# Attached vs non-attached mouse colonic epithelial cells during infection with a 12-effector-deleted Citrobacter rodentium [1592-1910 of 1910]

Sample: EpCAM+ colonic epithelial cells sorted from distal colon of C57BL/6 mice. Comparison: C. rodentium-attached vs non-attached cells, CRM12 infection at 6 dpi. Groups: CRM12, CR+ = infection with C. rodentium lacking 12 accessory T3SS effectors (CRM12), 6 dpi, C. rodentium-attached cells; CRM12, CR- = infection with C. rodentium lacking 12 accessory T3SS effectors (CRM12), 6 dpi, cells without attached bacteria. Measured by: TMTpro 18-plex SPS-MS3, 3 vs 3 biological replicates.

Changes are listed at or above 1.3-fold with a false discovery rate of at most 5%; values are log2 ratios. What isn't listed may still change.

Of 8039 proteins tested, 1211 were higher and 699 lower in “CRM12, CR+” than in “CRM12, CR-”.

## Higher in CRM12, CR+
gene name	protein id	description	organism	log2 ratio	replicates agreeing
maeB	D2TT98	NADP-dependent malic enzyme	Citrobacter rodentium	+1.2	3/3
Itih1	Q61702	Inter-alpha-trypsin inhibitor heavy chain H1	Mus musculus	+1.2	3/3
fhuE	D2TTT6	TonB-dependent receptor for Fe(III)-coprogen Fe(III)-ferrioxamine B and Fe(III)-rhodotrulic acid	Citrobacter rodentium	+1.1	3/3
ribA	D2TL33	GTP cyclohydrolase-2	Citrobacter rodentium	+1.1	3/3
dksA	D2TI33	RNA polymerase-binding transcription factor DksA	Citrobacter rodentium	+1.1	3/3
otsA	D2TMZ1	Trehalose-6-phosphate synthase	Citrobacter rodentium	+1.1	3/3
ROD_30471	D2TKK5	CRISPR-associated protein	Citrobacter rodentium	+1.1	3/3
Abo	P38649	Histo-blood group ABO system transferase	Mus musculus	+1.1	3/3
Plg	P20918	Plasminogen	Mus musculus	+1.1	3/3
Aqp8	P56404	Aquaporin-8	Mus musculus	+1.1	3/3
plsB	D2TSL9	Glycerol-3-phosphate acyltransferase	Citrobacter rodentium	+1.1	3/3
ROD_41161	D2TIQ5	Putative glycosyl hydrolase	Citrobacter rodentium	+1.1	3/3
ROD_43861	D2TLK1	Putative oxidoreductase	Citrobacter rodentium	+1.1	3/3
Fga	E9PV24	Fibrinogen alpha chain	Mus musculus	+1.1	3/3
ROD_08221	D2TQD3	ABC transporter ATP-binding protein	Citrobacter rodentium	+1.1	3/3
ROD_00041	D2TGI1	UPF0246 protein ROD_00041	Citrobacter rodentium	+1.1	3/3
ROD_41611	D2TIU8	Putative exported protein	Citrobacter rodentium	+1.1	3/3
Col3a1	P08121	Collagen alpha-1(III) chain	Mus musculus	+1.1	3/3
Pzp	Q61838	Pregnancy zone protein	Mus musculus	+1.1	3/3
hflX	D2TN10	GTPase HflX	Citrobacter rodentium	+1.1	3/3
Dhrs9	Q58NB6	Dehydrogenase/reductase SDR family member 9	Mus musculus	+1.1	3/3
galF	D2TQJ5	UTP--glucose-1-phosphate uridylyltransferase	Citrobacter rodentium	+1.1	3/3
pfkB	D2TGT3	Phosphofructokinase	Citrobacter rodentium	+1.1	3/3
ROD_18341	D2TM12	DUF1971 domain-containing protein	Citrobacter rodentium	+1.1	3/3
ROD_25261	D2TU37	Putative RNA methyltransferase	Citrobacter rodentium	+1.1	3/3
galE	D2TPG3	UDP-glucose 4-epimerase	Citrobacter rodentium	+1.1	3/3
Slc34a2	Q9DBP0	Sodium-dependent phosphate transport protein 2B	Mus musculus	+1.1	3/3
glnB	D2TU07	Nitrogen regulatory protein p-II	Citrobacter rodentium	+1.1	3/3
deoC	D2TRZ0	Deoxyribose-phosphate aldolase	Citrobacter rodentium	+1.1	3/3
nrdE	D2TLH5	Ribonucleoside-diphosphate reductase	Citrobacter rodentium	+1.1	3/3
ROD_47901	D2TR03	Putative exported protein	Citrobacter rodentium	+1.1	3/3
Lamc2	Q61092	Laminin subunit gamma-2	Mus musculus	+1.1	3/3
nudC	D2TTG2	NAD-capped RNA hydrolase NudC	Citrobacter rodentium	+1.1	3/3
ROD_50351	D2TSY6	Pyridoxal phosphate homeostasis protein	Citrobacter rodentium	+1.1	3/3
Zfp36l1	P23950	mRNA decay activator protein ZFP36L1	Mus musculus	+1.1	3/3
Rep15	Q9D7T1	Rab15 effector protein	Mus musculus	+1.1	3/3
Kiaa1671	Q8BRV5	Uncharacterized protein KIAA1671	Mus musculus	+1.1	3/3
dapE	D2TTA6	Succinyl-diaminopimelate desuccinylase	Citrobacter rodentium	+1.1	3/3
znuA	D2TMU6	High-affinity zinc uptake system protein ZnuA	Citrobacter rodentium	+1.0	3/3
Lum	P51885	Lumican	Mus musculus	+1.0	3/3
ROD_35841	D2TRN4	GSP_synth domain-containing protein	Citrobacter rodentium	+1.0	3/3
Arrdc4	A0A0B4J1F4	Arrestin domain-containing protein 4	Mus musculus	+1.0	3/3
Col12a1	Q60847	Collagen alpha-1(XII) chain	Mus musculus	+1.0	3/3
entF	D2TMM6	Enterobactin synthetase component F	Citrobacter rodentium	+1.0	3/3
Zg16	Q8K0C5	Zymogen granule membrane protein 16	Mus musculus	+1.0	3/3
Mug1	P28665	Murinoglobulin-1	Mus musculus	+1.0	3/3
Ano7	Q14AT5	Anoctamin-7	Mus musculus	+1.0	3/3
Gprc5a	Q8BHL4	Retinoic acid-induced protein 3	Mus musculus	+1.0	3/3
Kng1	O08677	Kininogen-1	Mus musculus	+1.0	3/3
Cavin1	O54724	Caveolae-associated protein 1	Mus musculus	+1.0	3/3
Gcnt1	Q09324	Beta-1,3-galactosyl-O-glycosyl-glycoprotein beta-1,6-N-acetylglucosaminyltransferase	Mus musculus	+1.0	3/3
iscR	D2TTY7	HTH-type transcriptional regulator IscR	Citrobacter rodentium	+1.0	3/3
Fmo2	Q8K2I3	Dimethylaniline monooxygenase [N-oxide-forming] 2	Mus musculus	+1.0	3/3
Aebp1	Q640N1	Adipocyte enhancer-binding protein 1	Mus musculus	+1.0	3/3
ROD_12691	D2TUI0	Putative serine protein kinase	Citrobacter rodentium	+1.0	3/3
Gcnt3	Q5JCT0	Beta-1,3-galactosyl-O-glycosyl-glycoprotein beta-1,6-N-acetylglucosaminyltransferase 3	Mus musculus	+1.0	3/3
St6gal1	Q64685	Beta-galactoside alpha-2,6-sialyltransferase 1	Mus musculus	+1.0	3/3
Neurl3	Q8CJC5	E3 ubiquitin-protein ligase NEURL3	Mus musculus	+1.0	3/3
slt	D2TTP6	peptidoglycan lytic exotransglycosylase	Citrobacter rodentium	+1.0	3/3
ROD_01981	D2TI81	YaeQ family protein	Citrobacter rodentium	+1.0	3/3
Slpi	P97430	Antileukoproteinase	Mus musculus	+1.0	3/3
ROD_11981	D2TTW9	Thioredoxin domain-containing protein	Citrobacter rodentium	+0.9	3/3
Polk	Q9QUG2	DNA polymerase kappa	Mus musculus	+0.9	3/3
Bmp3	Q8BHE5	Bone morphogenetic protein 3	Mus musculus	+0.9	3/3
ROD_12311	D2TUE1	Putative exported protein	Citrobacter rodentium	+0.9	3/3
ROD_33061	D2TN80	Oxo-acid lyase	Citrobacter rodentium	+0.9	3/3
seqA	D2TNJ9	Negative modulator of initiation of replication	Citrobacter rodentium	+0.9	3/3
lolD	D2TTV5	Lipoprotein-releasing system ATP-binding protein LolD	Citrobacter rodentium	+0.9	3/3
Suox	Q8R086	Sulfite oxidase, mitochondrial	Mus musculus	+0.9	3/3
Ube2z	Q3UE37	Ubiquitin-conjugating enzyme E2 Z	Mus musculus	+0.9	3/3
Fermt3	Q8K1B8	Fermitin family homolog 3	Mus musculus	+0.9	3/3
Dpysl3	Q62188	Dihydropyrimidinase-related protein 3	Mus musculus	+0.9	3/3
Bcas1	Q80YN3	Breast carcinoma-amplified sequence 1 homolog	Mus musculus	+0.9	3/3
Parva	Q9EPC1	Alpha-parvin	Mus musculus	+0.9	3/3
Tubb6	Q922F4	Tubulin beta-6 chain	Mus musculus	+0.9	3/3
ROD_14871	D2TIC4	GntR-family transcriptional regulator	Citrobacter rodentium	+0.9	3/3
Gal3st2	Q6XQH0	Galactose-3-O-sulfotransferase 2	Mus musculus	+0.9	3/3
Tprn	A2AI08	Taperin	Mus musculus	+0.9	3/3
Map7d1	A2AJI0	MAP7 domain-containing protein 1	Mus musculus	+0.9	3/3
Myl9	Q9CQ19	Myosin regulatory light polypeptide 9	Mus musculus	+0.9	3/3
Atp12a	Q9Z1W8	Potassium-transporting ATPase alpha chain 2	Mus musculus	+0.9	3/3
Uba5	Q8VE47	Ubiquitin-like modifier-activating enzyme 5	Mus musculus	+0.9	3/3
Fgb	Q8K0E8	Fibrinogen beta chain	Mus musculus	+0.9	3/3
Mlph	Q91V27	Melanophilin	Mus musculus	+0.9	3/3
Fn1	P11276	Fibronectin	Mus musculus	+0.9	3/3
Clca4a	Q6Q473	Calcium-activated chloride channel regulator 4A	Mus musculus	+0.9	3/3
Bgn	P28653	Biglycan	Mus musculus	+0.8	3/3
Serpina1a	P07758	Alpha-1-antitrypsin 1-1	Mus musculus	+0.8	3/3
pstB	D2THB4	Phosphate ABC transporter, ATP-binding protein	Citrobacter rodentium	+0.8	3/3
Unc5b	Q8K1S3	Netrin receptor UNC5B	Mus musculus	+0.8	3/3
Gpat3	Q8C0N2	Glycerol-3-phosphate acyltransferase 3	Mus musculus	+0.8	3/3
Vim	P20152	Vimentin	Mus musculus	+0.8	3/3
Serpind1	P49182	Heparin cofactor 2	Mus musculus	+0.8	3/3
Clu	Q06890	Clusterin	Mus musculus	+0.8	3/3
Tarbp2	P97473	RISC-loading complex subunit TARBP2	Mus musculus	+0.8	3/3
ROD_17481	D2TL58	Putative catalase	Citrobacter rodentium	+0.8	3/3
Mptx1	Q8R1M8	Mucosal pentraxin	Mus musculus	+0.8	3/3
Tgfbi	P82198	Transforming growth factor-beta-induced protein ig-h3	Mus musculus	+0.8	3/3
fur	D2TNJ5	Ferric uptake regulation protein	Citrobacter rodentium	+0.8	3/3
ROD_12721	D2TUI3	Putative glucose-6-phosphate 1-epimerase	Citrobacter rodentium	+0.8	3/3
Lama3	Q61789	Laminin subunit alpha-3	Mus musculus	+0.8	3/3
Syne3	Q4FZC9	Nesprin-3	Mus musculus	+0.8	3/3
Slc25a37	Q920G8	Mitoferrin-1	Mus musculus	+0.8	3/3
F3	P20352	Tissue factor	Mus musculus	+0.8	3/3
Uck2	Q99PM9	Uridine-cytidine kinase 2	Mus musculus	+0.8	3/3
Gbp7	Q91Z40	Guanylate-binding protein 7	Mus musculus	+0.8	3/3
Hmox1	P14901	Heme oxygenase 1	Mus musculus	+0.8	3/3
Flna	Q8BTM8	Filamin-A	Mus musculus	+0.8	3/3
Cwh43	Q91YL7	PGAP2-interacting protein	Mus musculus	+0.8	3/3
Pon1	P52430	Serum paraoxonase/arylesterase 1	Mus musculus	+0.8	3/3
Lcp1	Q61233	Plastin-2	Mus musculus	+0.7	3/3
Tgtp2	Q3T9E4	T-cell-specific guanine nucleotide triphosphate-binding protein 2	Mus musculus	+0.7	3/3
Cyp2d9	P11714	Cytochrome P450 2D9	Mus musculus	+0.7	3/3
Irf2bpl	Q8K3X4	Probable E3 ubiquitin-protein ligase IRF2BPL	Mus musculus	+0.7	3/3
Sytl2	Q99N50	Synaptotagmin-like protein 2	Mus musculus	+0.7	3/3
Gramd2b	Q6PEM6	GRAM domain-containing protein 2B	Mus musculus	+0.7	3/3
Pxmp4	Q9JJW0	Peroxisomal membrane protein 4	Mus musculus	+0.7	3/3
Vat1	Q62465	Synaptic vesicle membrane protein VAT-1 homolog	Mus musculus	+0.7	3/3
Bnip5	Q8CC96	Protein BNIP5	Mus musculus	+0.7	3/3
Myzap	Q3UIJ9	Myocardial zonula adherens protein	Mus musculus	+0.7	3/3
Samhd1	Q60710	Deoxynucleoside triphosphate triphosphohydrolase SAMHD1	Mus musculus	+0.7	3/3
Scin	Q60604	Scinderin	Mus musculus	+0.7	3/3
Clmn	Q8C5W0	Calmin	Mus musculus	+0.7	3/3
Rab31	Q921E2	Ras-related protein Rab-31	Mus musculus	+0.7	3/3
Cyp3a13	Q64464	Cytochrome P450 3A13	Mus musculus	+0.7	3/3
Marchf3	Q8BRX9	E3 ubiquitin-protein ligase MARCHF3	Mus musculus	+0.7	3/3
Tmem43	Q9DBS1	Transmembrane protein 43	Mus musculus	+0.7	3/3
Syne2	Q6ZWQ0	Nesprin-2	Mus musculus	+0.7	3/3
Cd55	Q61475	Complement decay-accelerating factor, GPI-anchored	Mus musculus	+0.7	3/3
Gde1	Q9JL56	Glycerophosphodiester phosphodiesterase 1	Mus musculus	+0.7	3/3
Rpsa	P14206	Small ribosomal subunit protein uS2	Mus musculus	+0.7	3/3
Plec	Q9QXS1	Plectin	Mus musculus	+0.7	3/3
ROD_33371	D2TNZ5	Putative type I restriction modification system HsdS component	Citrobacter rodentium	+0.7	3/3
Naa50	Q6PGB6	N-alpha-acetyltransferase 50	Mus musculus	+0.7	3/3
Txnip	Q8BG60	Thioredoxin-interacting protein	Mus musculus	+0.7	3/3
Pdlim2	Q8R1G6	PDZ and LIM domain protein 2	Mus musculus	+0.7	3/3
Serpina3k	P07759	Serine protease inhibitor A3K	Mus musculus	+0.7	3/3
Ahsg	P29699	Alpha-2-HS-glycoprotein	Mus musculus	+0.7	3/3
Tm4sf20	Q9CQY8	Transmembrane 4 L6 family member 20	Mus musculus	+0.7	3/3
Qsox1	Q8BND5	Sulfhydryl oxidase 1	Mus musculus	+0.7	3/3
Pank3	Q8R2W9	Pantothenate kinase 3	Mus musculus	+0.7	3/3
Frmd4b	Q920B0	FERM domain-containing protein 4B	Mus musculus	+0.7	3/3
Prag1	Q571I4	Inactive tyrosine-protein kinase PRAG1	Mus musculus	+0.7	3/3
Pfkm	P47857	ATP-dependent 6-phosphofructokinase, muscle type	Mus musculus	+0.7	3/3
Hsd11b2	P51661	11-beta-hydroxysteroid dehydrogenase type 2	Mus musculus	+0.7	3/3
Pigp	Q9JHG1	Phosphatidylinositol N-acetylglucosaminyltransferase subunit P	Mus musculus	+0.7	3/3
Hkdc1	Q91W97	Hexokinase HKDC1	Mus musculus	+0.6	3/3
Tln1	P26039	Talin-1	Mus musculus	+0.6	3/3
Jun	P05627	Transcription factor Jun	Mus musculus	+0.6	3/3
C3	P01027	Complement C3	Mus musculus	+0.6	3/3
Atxn10	P28658	Ataxin-10	Mus musculus	+0.6	3/3
Camlg	P49070	Guided entry of tail-anchored proteins factor CAMLG	Mus musculus	+0.6	3/3
Hrg	Q9ESB3	Histidine-rich glycoprotein	Mus musculus	+0.6	3/3
Postn	Q62009	Periostin	Mus musculus	+0.6	3/3
Rdh10	Q8VCH7	Retinol dehydrogenase 10	Mus musculus	+0.6	3/3
Col1a1	P11087	Collagen alpha-1(I) chain	Mus musculus	+0.6	3/3
Itgb6	Q9Z0T9	Integrin beta-6	Mus musculus	+0.6	3/3
Slc16a3	P57787	Monocarboxylate transporter 4	Mus musculus	+0.6	3/3
Stom	P54116	Stomatin	Mus musculus	+0.6	3/3
Lamb3	Q61087	Laminin subunit beta-3	Mus musculus	+0.6	3/3
Cpm	Q80V42	Carboxypeptidase M	Mus musculus	+0.6	3/3
Prom1	O54990	Prominin-1	Mus musculus	+0.6	3/3
Nipal1	Q8BMW7	Magnesium transporter NIPA3	Mus musculus	+0.6	3/3
Bnip3	O55003	BCL2/adenovirus E1B 19 kDa protein-interacting protein 3	Mus musculus	+0.6	3/3
Anxa6	P14824	Annexin A6	Mus musculus	+0.6	3/3
Coro1a	O89053	Coronin-1A	Mus musculus	+0.6	3/3
Itprid2	Q922B9	Protein ITPRID2	Mus musculus	+0.6	3/3
Selenom	Q8VHC3	Selenoprotein M	Mus musculus	+0.6	3/3
Apob	E9Q414	Apolipoprotein B-100	Mus musculus	+0.6	3/3
Ptpn11	P35235	Tyrosine-protein phosphatase non-receptor type 11	Mus musculus	+0.6	3/3
Best2	Q8BGM5	Bestrophin-2	Mus musculus	+0.6	3/3
Pakap	O54931	PALM2-AKAP2 fusion protein	Mus musculus	+0.6	3/3
Cyp4f14	Q9EP75	Leukotriene-B4 omega-hydroxylase 3	Mus musculus	+0.6	3/3
Eno3	P21550	Beta-enolase	Mus musculus	+0.6	3/3
Plekhg6	Q8R0J1	Pleckstrin homology domain-containing family G member 6	Mus musculus	+0.6	3/3
Duoxa2	Q9D311	Dual oxidase maturation factor 2	Mus musculus	+0.6	3/3
Hsd17b2	P51658	Estradiol 17-beta-dehydrogenase 2	Mus musculus	+0.6	3/3
Sar1b	Q9CQC9	Small COPII coat GTPase SAR1B	Mus musculus	+0.6	3/3
Alas1	Q8VC19	5-aminolevulinate synthase, non-specific, mitochondrial	Mus musculus	+0.6	3/3
Fxyd4	Q9D2W0	FXYD domain-containing ion transport regulator 4	Mus musculus	+0.6	3/3
Ndfip2	Q91ZP6	NEDD4 family-interacting protein 2	Mus musculus	+0.6	3/3
Pla2g4f	Q50L41	Cytosolic phospholipase A2 zeta	Mus musculus	+0.6	3/3
Rsu1	Q01730	Ras suppressor protein 1	Mus musculus	+0.6	3/3
Tor1aip2	Q8BYU6	Torsin-1A-interacting protein 2	Mus musculus	+0.6	3/3
Cyp2d26	Q8CIM7	Cytochrome P450 2D26	Mus musculus	+0.6	3/3
Abcb11	Q9QY30	Bile salt export pump	Mus musculus	+0.6	3/3
Rhoc	Q62159	Rho-related GTP-binding protein RhoC	Mus musculus	+0.6	3/3
Oasl1	Q8VI94	2'-5'-oligoadenylate synthase-like protein 1	Mus musculus	+0.6	3/3
Rps3	P62908	Small ribosomal subunit protein uS3	Mus musculus	+0.6	3/3
Muc4	Q8JZM8	Mucin-4	Mus musculus	+0.6	3/3
Fndc3a	Q8BX90	Fibronectin type-III domain-containing protein 3A	Mus musculus	+0.6	3/3
Ccdc68	Q8BVC4	Coiled-coil domain-containing protein 68	Mus musculus	+0.6	3/3
Man1a1	P45700	Mannosyl-oligosaccharide 1,2-alpha-mannosidase IA	Mus musculus	+0.6	3/3
Rflnb	Q5SVD0	Refilin-B	Mus musculus	+0.6	3/3
Macf1	Q9QXZ0	Microtubule-actin cross-linking factor 1, isoforms 1/2/3/4	Mus musculus	+0.6	3/3
Farsa	Q8C0C7	Phenylalanine--tRNA ligase alpha subunit	Mus musculus	+0.5	3/3
Cideb	O70303	Lipid transferase CIDEB	Mus musculus	+0.5	3/3
Get4	Q9D1H7	Golgi to ER traffic protein 4 homolog	Mus musculus	+0.5	3/3
Ecm1	Q61508	Extracellular matrix protein 1	Mus musculus	+0.5	3/3
Rab27a	Q9ERI2	Ras-related protein Rab-27A	Mus musculus	+0.5	3/3
Gyg1	Q9R062	Glycogenin-1	Mus musculus	+0.5	3/3
Iyd	Q9DCX8	Iodotyrosine deiodinase 1	Mus musculus	+0.5	3/3
Reep5	Q60870	Receptor expression-enhancing protein 5	Mus musculus	+0.5	3/3
Rasef	Q5RI75	Ras and EF-hand domain-containing protein homolog	Mus musculus	+0.5	3/3
Sqstm1	Q64337	Sequestosome-1	Mus musculus	+0.5	3/3
Ugdh	O70475	UDP-glucose 6-dehydrogenase	Mus musculus	+0.5	3/3
Klk1	P15947	Kallikrein-1	Mus musculus	+0.5	3/3
Lpin2	Q99PI5	Phosphatidate phosphatase LPIN2	Mus musculus	+0.5	3/3
Ak4	Q9WUR9	Adenylate kinase 4, mitochondrial	Mus musculus	+0.5	3/3
Rdh16	O54909	Retinol dehydrogenase 16	Mus musculus	+0.5	3/3
Abcb1a	P21447	ATP-dependent translocase ABCB1	Mus musculus	+0.5	3/3
Sirt2	Q8VDQ8	NAD-dependent protein deacetylase sirtuin-2	Mus musculus	+0.5	3/3
Farsb	Q9WUA2	Phenylalanine--tRNA ligase beta subunit	Mus musculus	+0.5	3/3
Atg3	Q9CPX6	Ubiquitin-like-conjugating enzyme ATG3	Mus musculus	+0.5	3/3
Twf1	Q91YR1	Twinfilin-1	Mus musculus	+0.5	3/3
Dnm2	P39054	Dynamin-2	Mus musculus	+0.5	3/3
R3hdm4	Q4VBF2	R3H domain-containing protein 4	Mus musculus	+0.5	3/3
Capn2	O08529	Calpain-2 catalytic subunit	Mus musculus	+0.5	3/3
Ablim1	Q8K4G5	Actin-binding LIM protein 1	Mus musculus	+0.5	3/3
Eif4e2	Q8BMB3	Eukaryotic translation initiation factor 4E type 2	Mus musculus	+0.5	3/3
Diaph2	O70566	Protein diaphanous homolog 2	Mus musculus	+0.5	3/3
Tnc	Q80YX1	Tenascin	Mus musculus	+0.5	3/3
Gstm5	P48774	Glutathione S-transferase Mu 5	Mus musculus	+0.5	3/3
Ppp1r12a	Q9DBR7	Protein phosphatase 1 regulatory subunit 12A	Mus musculus	+0.5	3/3
Krt18	P05784	Keratin, type I cytoskeletal 18	Mus musculus	+0.5	3/3
Abl1	P00520	Tyrosine-protein kinase ABL1	Mus musculus	+0.5	3/3
Tbc1d1	Q60949	TBC1 domain family member 1	Mus musculus	+0.5	3/3
Arf2	Q8BSL7	ADP-ribosylation factor 2	Mus musculus	+0.5	3/3
Tgm2	P21981	Protein-glutamine gamma-glutamyltransferase 2	Mus musculus	+0.5	3/3
Dnm1l	Q8K1M6	Dynamin-1-like protein	Mus musculus	+0.5	3/3
Ugcg	O88693	Ceramide glucosyltransferase	Mus musculus	+0.5	3/3
Scnn1a	Q61180	Epithelial sodium channel subunit alpha	Mus musculus	+0.5	3/3
Pgap1	Q3UUQ7	GPI inositol-deacylase	Mus musculus	+0.5	3/3
Uba2	Q9Z1F9	SUMO-activating enzyme subunit 2	Mus musculus	+0.5	3/3
Q3TEI4	Q3TEI4	Uncharacterized protein C15orf39 homolog	Mus musculus	+0.5	3/3
Ehd1	Q9WVK4	EH domain-containing protein 1	Mus musculus	+0.5	3/3
Fer1l4	A3KGK3	Fer-1-like protein 4	Mus musculus	+0.5	3/3
Erbin	Q80TH2	Erbin	Mus musculus	+0.5	3/3
Ckmt1	P30275	Creatine kinase U-type, mitochondrial	Mus musculus	+0.5	3/3
Cracd	Q5PR69	Capping protein-inhibiting regulator of actin dynamics	Mus musculus	+0.5	3/3
Eloa	Q8CB77	Elongin-A	Mus musculus	+0.5	3/3
Uso1	Q9Z1Z0	General vesicular transport factor p115	Mus musculus	+0.5	3/3
Rheb	Q921J2	GTP-binding protein Rheb	Mus musculus	+0.5	3/3
Ubl4a	P21126	Ubiquitin-like protein 4A	Mus musculus	+0.5	3/3
Nid1	P10493	Nidogen-1	Mus musculus	+0.5	3/3
Dapk3	O54784	Death-associated protein kinase 3	Mus musculus	+0.5	3/3
Arhgap21	Q6DFV3	Rho GTPase-activating protein 21	Mus musculus	+0.5	3/3
Baiap2	Q8BKX1	BAR/IMD domain-containing adapter protein 2	Mus musculus	+0.5	3/3
Pdcd4	Q61823	Programmed cell death protein 4	Mus musculus	+0.5	3/3
Gstt1	Q64471	Glutathione S-transferase theta-1	Mus musculus	+0.5	3/3
Chpt1	Q8C025	Cholinephosphotransferase 1	Mus musculus	+0.5	3/3
Znf622	Q91VY9	Cytoplasmic 60S subunit biogenesis factor ZNF622	Mus musculus	+0.5	3/3
Irag2	Q60664	Inositol 1,4,5-triphosphate receptor associated 2	Mus musculus	+0.5	3/3
Rps18	P62270	Small ribosomal subunit protein uS13	Mus musculus	+0.5	3/3
Spats2l	Q91WJ7	SPATS2-like protein	Mus musculus	+0.5	3/3
Ppm1g	Q61074	Protein phosphatase 1G	Mus musculus	+0.4	3/3
Itgav	P43406	Integrin alpha-V	Mus musculus	+0.4	3/3
Cobl	Q5NBX1	Protein cordon-bleu	Mus musculus	+0.4	3/3
Ubxn6	Q99PL6	UBX domain-containing protein 6	Mus musculus	+0.4	3/3
Sptan1	P16546	Spectrin alpha chain, non-erythrocytic 1	Mus musculus	+0.4	3/3
Arl1	P61211	ADP-ribosylation factor-like protein 1	Mus musculus	+0.4	3/3
Stx7	O70439	Syntaxin-7	Mus musculus	+0.4	3/3
Slc35f5	Q8R314	Solute carrier family 35 member F5	Mus musculus	+0.4	3/3
Mboat1	Q8BH98	Membrane-bound glycerophospholipid O-acyltransferase 1	Mus musculus	+0.4	3/3
Clrn3	Q8BHH8	Clarin-3	Mus musculus	+0.4	3/3
Il13ra1	O09030	Interleukin-13 receptor subunit alpha-1	Mus musculus	+0.4	3/3
Retreg1	Q8VE91	Reticulophagy regulator 1	Mus musculus	+0.4	3/3
Aifm2	Q8BUE4	Ferroptosis suppressor protein 1	Mus musculus	+0.4	3/3
Pllp	Q9DCU2	Plasmolipin	Mus musculus	+0.4	3/3
Osmr	O70458	Oncostatin-M-specific receptor subunit beta	Mus musculus	+0.4	3/3
Tm6sf2	Q8R1J1	Transmembrane 6 superfamily member 2	Mus musculus	+0.4	3/3
Thbs1	P35441	Thrombospondin-1	Mus musculus	+0.4	3/3
Mob4	Q6PEB6	MOB-like protein phocein	Mus musculus	+0.4	3/3
Elapor1	A2AFS3	Endosome/lysosome-associated apoptosis and autophagy regulator 1	Mus musculus	+0.4	3/3
Ublcp1	Q8BGR9	Ubiquitin-like domain-containing CTD phosphatase 1	Mus musculus	+0.4	3/3
Cyp27a1	Q9DBG1	Sterol 26-hydroxylase, mitochondrial	Mus musculus	+0.4	3/3
Gramd1b	Q80TI0	Protein Aster-B	Mus musculus	+0.4	3/3
Cyp2j6	O54750	Cytochrome P450 2J6	Mus musculus	+0.4	3/3
Krt20	Q9D312	Keratin, type I cytoskeletal 20	Mus musculus	+0.4	3/3
Cttn	Q60598	Src substrate cortactin	Mus musculus	+0.4	3/3
Cers4	Q9D6J1	Ceramide synthase 4	Mus musculus	+0.4	3/3
Strn3	Q9ERG2	Striatin-3	Mus musculus	+0.4	3/3
Shoc2	O88520	Leucine-rich repeat protein SHOC-2	Mus musculus	+0.4	3/3
Tmco3	Q8BH01	Transmembrane and coiled-coil domain-containing protein 3	Mus musculus	+0.4	3/3
C4b	P01029	Complement C4-B	Mus musculus	+0.4	3/3
Ocln	Q61146	Occludin	Mus musculus	+0.4	3/3
Lrrfip1	Q3UZ39	Leucine-rich repeat flightless-interacting protein 1	Mus musculus	+0.4	3/3
Ythdf2	Q91YT7	YTH domain-containing family protein 2	Mus musculus	+0.4	3/3
Aldh3b2	E9Q3E1	Aldehyde dehydrogenase family 3 member B2	Mus musculus	+0.4	3/3
Pnkp	Q9JLV6	Bifunctional polynucleotide phosphatase/kinase	Mus musculus	+0.4	3/3
Mical1	Q8VDP3	[F-actin]-monooxygenase MICAL1	Mus musculus	+0.4	3/3
Sptbn1	Q62261	Spectrin beta chain, non-erythrocytic 1	Mus musculus	+0.4	3/3
Sema6a	O35464	Semaphorin-6A	Mus musculus	+0.4	3/3
Camsap3	Q80VC9	Calmodulin-regulated spectrin-associated protein 3	Mus musculus	+0.4	3/3
Hat1	Q8BY71	Histone acetyltransferase type B catalytic subunit	Mus musculus	+0.4	3/3
Hnrnpul2	Q00PI9	Heterogeneous nuclear ribonucleoprotein U-like protein 2	Mus musculus	+0.4	3/3
Eno1	P17182	Alpha-enolase	Mus musculus	+0.4	3/3
Arhgef7	Q9ES28	Rho guanine nucleotide exchange factor 7	Mus musculus	+0.4	3/3
Galnt12	Q8BGT9	Polypeptide N-acetylgalactosaminyltransferase 12	Mus musculus	+0.4	3/3
Rps7	P62082	Small ribosomal subunit protein eS7	Mus musculus	+0.4	3/3
C1galt1c1	Q9JMG2	C1GALT1-specific chaperone 1	Mus musculus	+0.4	3/3
B4galt6	Q9WVK5	Beta-1,4-galactosyltransferase 6	Mus musculus	+0.4	3/3
Niban1	Q3UW53	Protein Niban 1	Mus musculus	+0.4	3/3
Ca4	Q64444	Carbonic anhydrase 4	Mus musculus	+0.4	3/3
Lpin3	Q99PI4	Phosphatidate phosphatase LPIN3	Mus musculus	+0.4	3/3
Ehd4	Q9EQP2	EH domain-containing protein 4	Mus musculus	+0.4	3/3
Rps10	P63325	Small ribosomal subunit protein eS10	Mus musculus	+0.4	3/3
Zbtb7a	O88939	Zinc finger and BTB domain-containing protein 7A	Mus musculus	+0.4	3/3
Ank3	G5E8K5	Ankyrin-3	Mus musculus	+0.4	3/3
Trpv3	Q8K424	Transient receptor potential cation channel subfamily V member 3	Mus musculus	+0.4	3/3
Bnip3l	Q9Z2F7	BCL2/adenovirus E1B 19 kDa protein-interacting protein 3-like	Mus musculus	+0.4	3/3
Pi4kb	Q8BKC8	Phosphatidylinositol 4-kinase beta	Mus musculus	+0.4	3/3
Kras	P32883	GTPase KRas	Mus musculus	+0.4	3/3
Agr2	O88312	Anterior gradient protein 2 homolog	Mus musculus	+0.4	3/3
Hspa12a	Q8K0U4	Heat shock 70 kDa protein 12A	Mus musculus	+0.4	3/3
Api5	O35841	Apoptosis inhibitor 5	Mus musculus	+0.4	3/3
Ctsl	P06797	Procathepsin L	Mus musculus	+0.4	3/3
Atxn1	P54254	Ataxin-1	Mus musculus	+0.4	3/3
Pdlim7	Q3TJD7	PDZ and LIM domain protein 7	Mus musculus	+0.4	3/3